**PF3D7_0825000, Uncharacterized protein, Plasmodium falciparum [C0H4X7]**

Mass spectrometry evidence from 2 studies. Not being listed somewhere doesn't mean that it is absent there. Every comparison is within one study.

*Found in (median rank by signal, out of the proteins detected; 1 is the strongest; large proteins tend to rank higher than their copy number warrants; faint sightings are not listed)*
* cultured cells: rank 2100 of 3900 (2 studies, 1800 to 2400)
* gametocytes: rank 2400 of 4300 (1 study)

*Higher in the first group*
* GD1 knockout vs wild type, day 5, in Plasmodium falciparum gametocytes in cultured human red blood cells: 1.7x (n=5)